Arabidopsis thaliana At5g38100 – Probable S-adenosylmethionine-dependent methyltransferase At5g38100

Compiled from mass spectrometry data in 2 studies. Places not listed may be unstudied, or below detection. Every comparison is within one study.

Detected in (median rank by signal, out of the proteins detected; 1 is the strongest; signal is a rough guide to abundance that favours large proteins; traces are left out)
seedling [no. 4200 of 6100 (1 study)]

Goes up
carbon starvation vs control with carbon [Arabidopsis thaliana Col-0 plants]: quantified only in carbon starvation (n=4)
nitrogen starvation vs control with nitrogen [Arabidopsis thaliana Col-0 plants]: 2.6x (n=4)
carbon starvation vs control with carbon, in atg5 knockout [Arabidopsis thaliana plants]: 2.7x (n=4)
carbon starvation vs control with carbon, in atg7 knockout [Arabidopsis thaliana plants]: quantified only in atg7 carbon starvation (n=4)
nitrogen starvation vs control with nitrogen, in atg7 knockout [Arabidopsis thaliana plants]: 2.3x (n=4)